# Mup21, Major urinary protein 21 in Mus musculus

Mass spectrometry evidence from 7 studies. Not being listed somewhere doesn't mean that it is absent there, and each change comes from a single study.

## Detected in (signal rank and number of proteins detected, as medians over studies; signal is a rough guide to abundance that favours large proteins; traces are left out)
* urine: #69 of 130 (3 studies, 25 to 150)

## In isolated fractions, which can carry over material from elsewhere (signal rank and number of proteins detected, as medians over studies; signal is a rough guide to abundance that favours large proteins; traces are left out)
* blood serum, VLDL: #67 of 960 (1 study)
* blood serum, LDL: #86 of 400 (1 study)
* blood serum, HDL: #160 of 610 (1 study)

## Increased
* CDAHFD vs regular chow [liver of mice]: 2-fold (n=6)
* 4 weeks vs 1 week of age [liver of C57BL/6J mice]: quantified only in 4 weeks (n=10)

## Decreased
* CGI-58 ASO vs control ASO, both on CDAHFD [liver of mice fed a choline-deficient, L-amino acid-defined, high-fat diet]: 1.8-fold (n=6)